Title: Polar metabolites in the spleen of 12-week-old germ-free mice

Spleen from female and male germ-free mice was extracted in aqueous methanol. Polar metabolites were measured by targeted HILIC LC-MS in negative mode.

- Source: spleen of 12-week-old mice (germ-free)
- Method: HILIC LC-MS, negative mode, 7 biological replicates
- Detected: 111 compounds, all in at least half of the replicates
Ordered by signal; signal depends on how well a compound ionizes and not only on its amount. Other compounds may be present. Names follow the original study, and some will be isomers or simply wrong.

- Taurine
- Hypoxanthine
- Inosine
- Glutamic acid
- Xanthine
- Uridine
- Phosphoethanolamine
- Pyroglutamic acid
- Aspartic acid
- Maleic acid
- 3-Hydroxybutyric acid
- Uracil
- Glucose
- Guanosine
- Glucose 1-phosphate
- N-Acetylaspartic acid
- Allantoin
- Serine
- Alanine
- N-Acetylalanine
- Arginine
- Threonine
- Creatine
- Uric acid
- Glutaric acid
- N-Acetylmethionine
- Dihydroxyacetone phosphate
- Pantothenic acid
- Asparagine
- Docosahexaenoic acid
- Cytidine
- Histidine
- Ribose
- N-Acetylserine
- Adipic acid
- Succinic acid
- Thymidine
- Gulonic acid gamma-lactone
- 3-Methylpyruvic acid
- Adenine
- Itaconic acid
- Methionine
- Tyrosine
- Arabitol
- Sorbitol
- Urocanic acid
- Citrulline
- CMP
- Azelaic acid
- N-Acetylglutamic acid
- 2-Aminoethylphosphonic acid
- Deoxyuridine
- N-Methylglutamic acid
- Leucine
- trans-Aconitic acid
- Adenosine
- Glycerol 3-phosphate
- N-Acetylglucosamine
- Xanthosine
- Ornithine
- 4-Hydroxyproline
- Tryptophan
- Glutamine
- N-Acetylleucine
- Pyridoxal
- Glucosamine 6-phosphate
- UDP-N-acetylglucosamine
- 6-Hydroxynicotinic acid
- Guanine
- Deoxycytidine
- 4-Acetamidobutanoic acid
- UDP-glucose
- N-Acetyllysine
- Corticosterone
- Suberic acid
- Sabinic acid
- Methyl beta-D-galactoside
- Orotic acid
- 10-Hydroxydecanoic acid
- Pimelic acid
- dGMP
- UMP
- O-Phosphoserine
- Trehalose
- Cytidine 2',3'-cyclic phosphate
- Cystathionine
- Ketoleucine
- Anserine
- 2,4-Dihydroxyacetophenone
- N-Formylmethionine
- Fucose
- 4-Hydroxybenzoic acid
- Carnosine
- dCMP
- Glutathione
- Nicotinic acid
- S-Adenosylhomocysteine
- 2,6-Diaminoheptanedioic acid
- Pterin
- N-Acetylphenylalanine
- Lysine
- Ophthalmic acid
- Glucuronic acid
- IMP
- 2-Oxoglutaric acid
- Coumaric acid
- Hippuric acid
- GMP
- N-Acetylglucosaminylamine
- Shikimic acid
- N-Acetyltryptophan

Xanthine also ranks high. These purine metabolites fit an organ with high cell turnover that also clears red blood cells. The spleen holds a lot of blood, so some metabolites may come from circulation.